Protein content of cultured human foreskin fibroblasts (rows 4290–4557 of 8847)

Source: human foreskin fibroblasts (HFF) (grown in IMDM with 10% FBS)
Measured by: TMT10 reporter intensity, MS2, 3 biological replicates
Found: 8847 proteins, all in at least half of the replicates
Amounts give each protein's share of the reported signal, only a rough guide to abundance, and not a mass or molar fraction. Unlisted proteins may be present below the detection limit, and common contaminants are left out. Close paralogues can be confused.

4290. Protein angel homolog 2 (ANGEL2) [Q5VTE6]: 45 ppm
4291. Midkine (MDK) [P21741]: 45 ppm
4292. Nicotinamide/nicotinic acid mononucleotide adenylyltransferase 1 (NMNAT1) [Q9HAN9]: 45 ppm
4293. SEC14-like protein 1 (SEC14L1) [Q92503]: 45 ppm
4294. MAP/microtubule affinity-regulating kinase 3 (MARK3) [P27448]: 45 ppm
4295. Selenoprotein S (SELENOS) [Q9BQE4]: 45 ppm
4296. Layilin (LAYN) [Q6UX15]: 44 ppm
4297. DnaJ homolog subfamily C member 21 (DNAJC21) [Q5F1R6]: 44 ppm
4298. Septin-8 (SEPTIN8) [Q92599]: 44 ppm
4299. Pumilio homolog 2 (PUM2) [Q8TB72]: 44 ppm
4300. E3 SUMO-protein ligase NSE2 (NSMCE2) [Q96MF7]: 44 ppm
4301. 3-hydroxyisobutyrate dehydrogenase, mitochondrial (HIBADH) [P31937]: 44 ppm
4302. Neuronal calcium sensor 1 (NCS1) [P62166]: 44 ppm
4303. 3'-5' exoribonuclease 1 (ERI1) [Q8IV48]: 44 ppm
4304. NADH-cytochrome b5 reductase 2 (CYB5R2) [Q6BCY4]: 44 ppm
4305. Neural cell adhesion molecule 1 (NCAM1) [H7BYX6]: 44 ppm
4306. Alsin (ALS2) [Q96Q42]: 44 ppm
4307. Glucose 1,6-bisphosphate synthase (PGM2L1) [Q6PCE3]: 44 ppm
4308. Ran-binding protein 6 (RANBP6) [O60518]: 44 ppm
4309. Neuron navigator 2 (NAV2) [Q8IVL1]: 44 ppm
4310. Collagen and calcium-binding EGF domain-containing protein 1 (CCBE1) [Q6UXH8]: 44 ppm
4311. Microsomal glutathione S-transferase 1 (MGST1) [P10620]: 44 ppm
4312. BRCA1-associated protein (BRAP) [J3KNN7]: 44 ppm
4313. Ribosome biogenesis protein SLX9 homolog (SLX9) [Q9NSI2]: 44 ppm
4314. Caskin-2 (CASKIN2) [Q8WXE0]: 44 ppm
4315. MOB kinase activator 2 (MOB2) [Q70IA6]: 44 ppm
4316. Ankyrin repeat domain-containing protein SOWAHC (SOWAHC) [Q53LP3]: 44 ppm
4317. Integrator complex assembly factor BRAT1 (BRAT1) [Q6PJG6]: 44 ppm
4318. 5-formyltetrahydrofolate cyclo-ligase (MTHFS) [P49914]: 44 ppm
4319. Caspase activity and apoptosis inhibitor 1 (CAAP1) [Q9H8G2]: 44 ppm
4320. 3-keto-steroid reductase/17-beta-hydroxysteroid dehydrogenase 7 (HSD17B7) [P56937]: 44 ppm
4321. Uncharacterized protein KIAA2013 (KIAA2013) [Q8IYS2]: 44 ppm
4322. WD repeat-containing protein 55 (WDR55) [Q9H6Y2]: 44 ppm
4323. Abasic site processing protein HMCES (HMCES) [Q96FZ2]: 44 ppm
4324. PX domain-containing protein 1 (PXDC1) [Q5TGL8]: 44 ppm
4325. Glutamyl-tRNA(Gln) amidotransferase subunit B, mitochondrial (GATB) [O75879]: 44 ppm
4326. Solute carrier family 15 member 4 (SLC15A4) [Q8N697]: 44 ppm
4327. Ubiquitin-associated domain-containing protein 2 (UBAC2) [Q8NBM4]: 44 ppm
4328. Bifunctional coenzyme A synthase (COASY) [Q13057]: 44 ppm
4329. Phospholipid phosphatase 3 (PLPP3) [O14495]: 44 ppm
4330. Cysteine-rich protein 1 (CRIP1) [P50238]: 44 ppm
4331. DNA/RNA-binding protein KIN17 (KIN) [O60870]: 44 ppm
4332. WD repeat domain phosphoinositide-interacting protein 3 (WDR45B) [Q5MNZ6]: 44 ppm
4333. DBH-like monooxygenase protein 1 (MOXD1) [Q6UVY6]: 44 ppm
4334. Bifunctional polynucleotide phosphatase/kinase (PNKP) [Q96T60]: 44 ppm
4335. Abl interactor 1 (ABI1) [Q8IZP0]: 44 ppm
4336. Tropomodulin-2 (TMOD2) [Q9NZR1]: 44 ppm
4337. Chromodomain Y-like protein (CDYL) [Q9Y232]: 44 ppm
4338. Band 4.1-like protein 5 (EPB41L5) [Q9HCM4]: 44 ppm
4339. Mothers against decapentaplegic homolog 2 (SMAD2) [Q15796]: 44 ppm
4340. Zinc finger protein 40 (HIVEP1) [P15822]: 44 ppm
4341. Glucose-induced degradation protein 8 homolog (GID8) [Q9NWU2]: 44 ppm
4342. mRNA decay activator protein ZFP36L1 (ZFP36L1) [Q07352]: 44 ppm
4343. Transient receptor potential cation channel subfamily V member 2 (TRPV2) [Q9Y5S1]: 44 ppm
4344. Ubiquitin-conjugating enzyme E2 G2 (UBE2G2) [P60604]: 44 ppm
4345. Myomegalin (PDE4DIP) [Q5VU43]: 44 ppm
4346. Transport and Golgi organization protein 6 homolog (TANGO6) [Q9C0B7]: 44 ppm
4347. Epithelial splicing regulatory protein 2 (ESRP2) [Q9H6T0]: 44 ppm
4348. WW domain-containing adapter protein with coiled-coil (WAC) [Q9BTA9]: 44 ppm
4349. ADP-ribosylation factor 5 (ARF5) [P84085]: 44 ppm
4350. Small ribosomal subunit protein mS31 (MRPS31) [Q92665]: 44 ppm
4351. BCL2/adenovirus E1B 19 kDa protein-interacting protein 2 (BNIP2) [Q12982]: 44 ppm
4352. Rab GTPase-activating protein 1-like (RABGAP1L) [Q5R372]: 44 ppm
4353. Caveolae-associated protein 2 (CAVIN2) [O95810]: 43 ppm
4354. ATP synthase peripheral stalk subunit F6, mitochondrial (ATP5PF) [P18859]: 43 ppm
4355. Calcineurin-binding protein cabin-1 (CABIN1) [Q9Y6J0]: 43 ppm
4356. Serine/threonine-protein kinase 25 (STK25) [O00506]: 43 ppm
4357. Protein GPR107 (GPR107) [Q5VW38]: 43 ppm
4358. Alpha-globin transcription factor CP2 (TFCP2) [Q12800]: 43 ppm
4359. Mitochondrial ribonuclease P catalytic subunit (PRORP) [O15091]: 43 ppm
4360. AF4/FMR2 family member 4 (AFF4) [Q9UHB7]: 43 ppm
4361. Mannose-6-phosphate isomerase (MPI) [P34949]: 43 ppm
4362. Ribosome-recycling factor, mitochondrial (MRRF) [Q96E11]: 43 ppm
4363. Large ribosomal subunit protein uL10m (MRPL10) [Q7Z7H8]: 43 ppm
4364. Maestro heat-like repeat-containing protein family member 1 (MROH1) [Q8NDA8]: 43 ppm
4365. Protein Aster-A (GRAMD1A) [Q96CP6]: 43 ppm
4366. Mitochondrial import receptor subunit TOM5 homolog (TOMM5) [Q8N4H5]: 43 ppm
4367. Myopalladin (MYPN) [Q86TC9]: 43 ppm
4368. Lysine-specific demethylase 3A (KDM3A) [Q9Y4C1]: 43 ppm
4369. COMM domain-containing protein 1 (COMMD1) [Q8N668]: 43 ppm
4370. Disco-interacting protein 2 homolog C (DIP2C) [Q9Y2E4]: 43 ppm
4371. Kinesin-associated protein 3 (KIFAP3) [Q92845]: 43 ppm
4372. Threonylcarbamoyladenosine tRNA methylthiotransferase (CDKAL1) [Q5VV42]: 43 ppm
4373. TGF-beta receptor type-1 (TGFBR1) [P36897]: 43 ppm
4374. Ribosomal RNA processing protein 36 homolog (RRP36) [Q96EU6]: 43 ppm
4375. WD repeat-containing protein 91 (WDR91) [A4D1P6]: 43 ppm
4376. Transcription factor JunD (JUND) [P17535]: 43 ppm
4377. Pre-mRNA-splicing factor CWC22 homolog (CWC22) [Q9HCG8]: 43 ppm
4378. Arginine/serine-rich coiled-coil protein 2 (RSRC2) [Q7L4I2]: 43 ppm
4379. Queuine tRNA-ribosyltransferase accessory subunit 2 (QTRT2) [Q9H974]: 43 ppm
4380. COMM domain-containing protein 7 (COMMD7) [Q86VX2]: 43 ppm
4381. Rho guanine nucleotide exchange factor TIAM1 (TIAM1) [Q13009]: 43 ppm
4382. Tudor domain-containing protein 7 (TDRD7) [Q8NHU6]: 43 ppm
4383. ATP synthase F(0) complex subunit k, mitochondrial (ATP5MK) [Q96IX5]: 43 ppm
4384. Insulin-like growth factor-binding protein 4 (IGFBP4) [P22692]: 43 ppm
4385. Transmembrane protein with metallophosphoesterase domain (TMPPE) [Q6ZT21]: 43 ppm
4386. FAD-dependent oxidoreductase domain-containing protein 1 (FOXRED1) [Q96CU9]: 43 ppm
4387. Lysine-specific demethylase 2A (KDM2A) [Q9Y2K7]: 43 ppm
4388. NAD kinase (NADK) [O95544]: 43 ppm
4389. Bromodomain-containing protein 7 (BRD7) [Q9NPI1]: 43 ppm
4390. Proline dehydrogenase 1, mitochondrial (PRODH) [O43272]: 43 ppm
4391. Dynactin subunit 5 (DCTN5) [Q9BTE1]: 43 ppm
4392. Coiled-coil domain-containing protein 43 (CCDC43) [Q96MW1]: 43 ppm
4393. Thioredoxin, mitochondrial (TXN2) [Q99757]: 43 ppm
4394. DNA polymerase alpha subunit B (POLA2) [Q14181]: 43 ppm
4395. Transcription initiation factor TFIID subunit 7 (TAF7) [Q15545]: 43 ppm
4396. Zinc fingers and homeoboxes protein 2 (ZHX2) [Q9Y6X8]: 43 ppm
4397. Secernin-2 (SCRN2) [Q96FV2]: 43 ppm
4398. Adrenodoxin, mitochondrial (FDX1) [P10109]: 43 ppm
4399. Death domain-associated protein 6 (DAXX) [Q9UER7]: 43 ppm
4400. Centrosome-associated protein CEP250 (CEP250) [Q9BV73]: 43 ppm
4401. Proteasome assembly chaperone 2 (PSMG2) [Q969U7]: 43 ppm
4402. ATP synthase mitochondrial F1 complex assembly factor 1 (ATPAF1) [Q5TC12]: 43 ppm
4403. Ribosomal RNA-processing protein 7 homolog A (RRP7A) [Q9Y3A4]: 43 ppm
4404. Small integral membrane protein 20 (SMIM20) [Q8N5G0]: 43 ppm
4405. Equilibrative nucleoside transporter 1 (SLC29A1) [Q99808]: 43 ppm
4406. Ubiquitin-conjugating enzyme E2 R2 (UBE2R2) [Q712K3]: 43 ppm
4407. Chromatin assembly factor 1 subunit B (CHAF1B) [Q13112]: 43 ppm
4408. Calcium-binding and coiled-coil domain-containing protein 2 (CALCOCO2) [Q13137]: 43 ppm
4409. Ras-related protein Rab-3A (RAB3A) [P20336]: 43 ppm
4410. FUN14 domain-containing protein 2 (FUNDC2) [Q9BWH2]: 43 ppm
4411. Coiled-coil domain-containing protein 91 (CCDC91) [Q7Z6B0]: 43 ppm
4412. Stromal interaction molecule 2 (STIM2) [Q9P246]: 43 ppm
4413. Mediator of RNA polymerase II transcription subunit 25 (MED25) [Q71SY5]: 43 ppm
4414. TPM1 [H0YNC7]: 43 ppm
4415. HAUS augmin-like complex subunit 8 (HAUS8) [Q9BT25]: 43 ppm
4416. Nuclear receptor coactivator 3 (NCOA3) [Q9Y6Q9]: 42 ppm
4417. Phosphatidylinositol 4-phosphate 5-kinase type-1 alpha (PIP5K1A) [Q99755]: 42 ppm
4418. 5'(3')-deoxyribonucleotidase, cytosolic type (NT5C) [Q8TCD5]: 42 ppm
4419. Large ribosomal subunit protein bL20m (MRPL20) [Q9BYC9]: 42 ppm
4420. Ubiquilin-4 (UBQLN4) [Q9NRR5]: 42 ppm
4421. Anaphase-promoting complex subunit 2 (ANAPC2) [Q9UJX6]: 42 ppm
4422. WD repeat-containing protein 41 (WDR41) [Q9HAD4]: 42 ppm
4423. Large neutral amino acids transporter small subunit 1 (SLC7A5) [Q01650]: 42 ppm
4424. Adenylate kinase 4, mitochondrial (AK4) [P27144]: 42 ppm
4425. Enolase-phosphatase E1 (ENOPH1) [Q9UHY7]: 42 ppm
4426. 1-phosphatidylinositol 4,5-bisphosphate phosphodiesterase eta-1 (PLCH1) [Q4KWH8]: 42 ppm
4427. Nik-related protein kinase (NRK) [Q7Z2Y5]: 42 ppm
4428. Protein FAM162A (FAM162A) [Q96A26]: 42 ppm
4429. Acylphosphatase-2 (ACYP2) [P14621]: 42 ppm
4430. Segment polarity protein dishevelled homolog DVL-3 (DVL3) [Q92997]: 42 ppm
4431. 2-methoxy-6-polyprenyl-1,4-benzoquinol methylase, mitochondrial (COQ5) [Q5HYK3]: 42 ppm
4432. Spatacsin (SPG11) [Q96JI7]: 42 ppm
4433. Ubiquitin-conjugating enzyme E2 Q1 (UBE2Q1) [Q7Z7E8]: 42 ppm
4434. Junctional adhesion molecule C (JAM3) [Q9BX67]: 42 ppm
4435. Phospholipase DDHD1 (DDHD1) [Q8NEL9]: 42 ppm
4436. EARP and GARP complex-interacting protein 1 (EIPR1) [Q53HC9]: 42 ppm
4437. Zinc finger C3H1 domain-containing protein (ZFC3H1) [O60293]: 42 ppm
4438. Multifunctional methyltransferase subunit TRM112-like protein (TRMT112) [Q9UI30]: 42 ppm
4439. Phosphatidylinositol 4,5-bisphosphate 3-kinase catalytic subunit alpha isoform (PIK3CA) [P42336]: 42 ppm
4440. GTPase Era, mitochondrial (ERAL1) [O75616]: 42 ppm
4441. Transcriptional repressor NF-X1 (NFX1) [Q12986]: 42 ppm
4442. Multiple inositol polyphosphate phosphatase 1 (MINPP1) [Q9UNW1]: 42 ppm
4443. Baculoviral IAP repeat-containing protein 2 (BIRC2) [Q13490]: 42 ppm
4444. Dolichyl-diphosphooligosaccharide--protein glycosyltransferase subunit TUSC3 (TUSC3) [Q13454]: 42 ppm
4445. WD repeat and FYVE domain-containing protein 3 (WDFY3) [Q8IZQ1]: 42 ppm
4446. Protein MTSS 2 (MTSS2) [Q765P7]: 42 ppm
4447. BEN domain-containing protein 5 (BEND5) [Q7L4P6]: 42 ppm
4448. Histone-lysine N-methyltransferase EZH2 (EZH2) [Q15910]: 42 ppm
4449. Intron Large complex component GCFC2 (GCFC2) [P16383]: 42 ppm
4450. Ubiquitin-like protein 7 (UBL7) [Q96S82]: 42 ppm
4451. Zinc finger CCHC domain-containing protein 3 (ZCCHC3) [Q9NUD5]: 42 ppm
4452. Protein UXT (UXT) [Q9UBK9]: 42 ppm
4453. FAST kinase domain-containing protein 5, mitochondrial (FASTKD5) [Q7L8L6]: 42 ppm
4454. Peptidyl-prolyl cis-trans isomerase C (PPIC) [P45877]: 42 ppm
4455. ADP-dependent glucokinase (ADPGK) [Q9BRR6]: 42 ppm
4456. Sestrin-3 (SESN3) [P58005]: 42 ppm
4457. Proline-rich protein 11 (PRR11) [Q96HE9]: 42 ppm
4458. Splicing factor ESS-2 homolog (ESS2) [Q96DF8]: 42 ppm
4459. NADH dehydrogenase [ubiquinone] 1 beta subcomplex subunit 11, mitochondrial (NDUFB11) [Q9NX14]: 42 ppm
4460. Mediator of RNA polymerase II transcription subunit 16 (MED16) [Q9Y2X0]: 42 ppm
4461. SR-related and CTD-associated factor 4 (SCAF4) [O95104]: 42 ppm
4462. Density-regulated protein (DENR) [O43583]: 42 ppm
4463. Deoxyhypusine hydroxylase (DOHH) [Q9BU89]: 42 ppm
4464. Exosome complex component RRP40 (EXOSC3) [Q9NQT5]: 42 ppm
4465. Protein cordon-bleu (COBL) [O75128]: 42 ppm
4466. NADH dehydrogenase [ubiquinone] 1 alpha subcomplex subunit 5 (NDUFA5) [Q16718]: 42 ppm
4467. Protein HIRA (HIRA) [P54198]: 42 ppm
4468. Sulfhydryl oxidase 2 (QSOX2) [Q6ZRP7]: 42 ppm
4469. TOM1-like protein 2 (TOM1L2) [Q6ZVM7]: 42 ppm
4470. Endonuclease domain-containing 1 protein (ENDOD1) [O94919]: 42 ppm
4471. Plakophilin-4 (PKP4) [Q99569]: 42 ppm
4472. Signal peptide peptidase-like 2A (SPPL2A) [Q8TCT8]: 42 ppm
4473. Putative GTP-binding protein 6 (GTPBP6) [O43824]: 42 ppm
4474. Transmembrane protein 205 (TMEM205) [Q6UW68]: 42 ppm
4475. Histone deacetylase 5 (HDAC5) [Q9UQL6]: 41 ppm
4476. Insulin-like growth factor-binding protein 7 (IGFBP7) [Q16270]: 41 ppm
4477. Threonylcarbamoyl-AMP synthase (YRDC) [Q86U90]: 41 ppm
4478. Phytanoyl-CoA dioxygenase, peroxisomal (PHYH) [O14832]: 41 ppm
4479. TBC1 domain family member 10A (TBC1D10A) [Q9BXI6]: 41 ppm
4480. PHD finger protein 10 (PHF10) [Q8WUB8]: 41 ppm
4481. PHD finger protein 14 (PHF14) [O94880]: 41 ppm
4482. m-AAA protease-interacting protein 1, mitochondrial (MAIP1) [Q8WWC4]: 41 ppm
4483. RNA-binding protein 7 (RBM7) [Q9Y580]: 41 ppm
4484. Histone PARylation factor 1 (HPF1) [Q9NWY4]: 41 ppm
4485. E3 ubiquitin-protein ligase SH3RF1 (SH3RF1) [Q7Z6J0]: 41 ppm
4486. Prenylated Rab acceptor protein 1 (RABAC1) [Q9UI14]: 41 ppm
4487. Exosome complex component MTR3 (EXOSC6) [Q5RKV6]: 41 ppm
4488. Beta-adducin (ADD2) [P35612]: 41 ppm
4489. Rab-like protein 2B (RABL2B/RABL2A) [Q9UNT1]: 41 ppm
4490. Receptor expression-enhancing protein 3 (REEP3) [Q6NUK4]: 41 ppm
4491. Mediator of RNA polymerase II transcription subunit 23 (MED23) [Q9ULK4]: 41 ppm
4492. Bifunctional 3'-5' exonuclease/ATP-dependent helicase WRN (WRN) [Q14191]: 41 ppm
4493. Ephrin type-A receptor 1 (EPHA1) [P21709]: 41 ppm
4494. RILP-like protein 1 (RILPL1) [Q5EBL4]: 41 ppm
4495. Mitochondrial import inner membrane translocase subunit TIM14 (DNAJC19) [Q96DA6]: 41 ppm
4496. C2 domain-containing protein 5 (C2CD5) [Q86YS7]: 41 ppm
4497. M-phase phosphoprotein 6 (MPHOSPH6) [Q99547]: 41 ppm
4498. Kinetochore-associated protein DSN1 homolog (DSN1) [Q9H410]: 41 ppm
4499. cAMP-dependent protein kinase type II-beta regulatory subunit (PRKAR2B) [P31323]: 41 ppm
4500. Probable arginine--tRNA ligase, mitochondrial (RARS2) [Q5T160]: 41 ppm
4501. Syntaxin-6 (STX6) [O43752]: 41 ppm
4502. Menin (MEN1) [O00255]: 41 ppm
4503. Epsin-2 (EPN2) [O95208]: 41 ppm
4504. Protein SAAL1 (SAAL1) [Q96ER3]: 41 ppm
4505. Ubiquitin-conjugating enzyme E2 variant 3 (UEVLD) [Q8IX04]: 41 ppm
4506. Cytochrome b-c1 complex subunit 6, mitochondrial (UQCRH/UQCRHL) [P07919]: 41 ppm
4507. Sister chromatid cohesion protein DCC1 (DSCC1) [Q9BVC3]: 41 ppm
4508. Splicing factor 3B subunit 4 (SF3B4) [Q15427]: 41 ppm
4509. Membrane-associated guanylate kinase, WW and PDZ domain-containing protein 3 (MAGI3) [Q5TCQ9]: 41 ppm
4510. Kelch-like protein 9 (KLHL9) [Q9P2J3]: 41 ppm
4511. Overexpressed in colon carcinoma 1 protein (OCC1) [Q8TAD7]: 41 ppm
4512. Coiled-coil domain-containing protein R3HCC1L (R3HCC1L) [Q7Z5L2]: 41 ppm
4513. Ephrin-B1 (EFNB1) [P98172]: 41 ppm
4514. Cell division cycle-associated protein 3 (CDCA3) [Q99618]: 41 ppm
4515. Peptidyl-prolyl cis-trans isomerase-like 3 (PPIL3) [Q9H2H8]: 41 ppm
4516. Zinc finger and BTB domain-containing protein 10 (ZBTB10) [Q96DT7]: 41 ppm
4517. Death-associated protein kinase 1 (DAPK1) [P53355]: 41 ppm
4518. Prostaglandin F2 receptor negative regulator (PTGFRN) [Q9P2B2]: 41 ppm
4519. E3 ubiquitin-protein transferase RMND5A (RMND5A) [Q9H871]: 41 ppm
4520. Mitochondrial nucleoid-associated protein 1 (MTNAP1) [Q9BSJ5]: 41 ppm
4521. Palmitoyltransferase ZDHHC5 (ZDHHC5) [Q9C0B5]: 41 ppm
4522. RNA-binding motif, single-stranded-interacting protein 2 (RBMS2) [Q15434]: 41 ppm
4523. Pterin-4-alpha-carbinolamine dehydratase (PCBD1) [P61457]: 41 ppm
4524. Nonsense-mediated mRNA decay factor SMG8 (SMG8) [Q8ND04]: 41 ppm
4525. BRD4-interacting chromatin-remodeling complex-associated protein (BICRA) [Q9NZM4]: 41 ppm
4526. Leiomodin-1 (LMOD1) [P29536]: 41 ppm
4527. Protein odr-4 homolog (ODR4) [Q5SWX8]: 41 ppm
4528. Eukaryotic peptide chain release factor GTP-binding subunit ERF3B (GSPT2) [Q8IYD1]: 41 ppm
4529. CDGSH iron-sulfur domain-containing protein 2 (CISD2) [Q8N5K1]: 41 ppm
4530. E3 ubiquitin-protein ligase TRIM21 (TRIM21) [P19474]: 41 ppm
4531. Non-structural maintenance of chromosomes element 1 homolog (NSMCE1) [Q8WV22]: 41 ppm
4532. M-phase phosphoprotein 8 (MPHOSPH8) [Q99549]: 41 ppm
4533. C-Maf-inducing protein (CMIP) [Q8IY22]: 41 ppm
4534. NEDD4-like E3 ubiquitin-protein ligase WWP2 (WWP2) [O00308]: 41 ppm
4535. Insulin-like growth factor 2 (IGF2) [P01344]: 41 ppm
4536. Sortilin (SORT1) [Q99523]: 41 ppm
4537. Pre-mRNA-splicing factor 18 (PRPF18) [Q99633]: 41 ppm
4538. Ubiquitin carboxyl-terminal hydrolase CYLD (CYLD) [Q9NQC7]: 40 ppm
4539. U3 small nucleolar ribonucleoprotein protein IMP3 (IMP3) [Q9NV31]: 40 ppm
4540. RCC1-like G exchanging factor-like protein (RCC1L) [Q96I51]: 40 ppm
4541. 5'-AMP-activated protein kinase subunit beta-1 (PRKAB1) [Q9Y478]: 40 ppm
4542. Integrator complex subunit 12 (INTS12) [Q96CB8]: 40 ppm
4543. Protein NDRG2 (NDRG2) [Q9UN36]: 40 ppm
4544. Protein DPCD (DPCD) [Q9BVM2]: 40 ppm
4545. Transcription initiation factor TFIID subunit 6 (TAF6) [P49848]: 40 ppm
4546. Regulatory-associated protein of mTOR (RPTOR) [Q8N122]: 40 ppm
4547. Ral GTPase-activating protein subunit beta (RALGAPB) [Q86X10]: 40 ppm
4548. Diacylglycerol lipase-beta (DAGLB) [Q8NCG7]: 40 ppm
4549. Adaptin ear-binding coat-associated protein 1 (NECAP1) [Q8NC96]: 40 ppm
4550. Insulin receptor (INSR) [P06213]: 40 ppm
4551. tRNA (cytidine(32)/guanosine(34)-2'-O)-methyltransferase (FTSJ1) [Q9UET6]: 40 ppm
4552. Zinc-regulated GTPase metalloprotein activator 1B (ZNG1B/ZNG1E/ZNG1C) [Q8IUF1]: 40 ppm
4553. Sharpin (SHARPIN) [Q9H0F6]: 40 ppm
4554. Serine/threonine-protein phosphatase 4 regulatory subunit 3B (PPP4R3B) [Q5MIZ7]: 40 ppm
4555. Beclin-1 (BECN1) [Q14457]: 40 ppm
4556. Cartilage oligomeric matrix protein (COMP) [P49747]: 40 ppm
4557. Protoporphyrinogen oxidase (PPOX) [P50336]: 40 ppm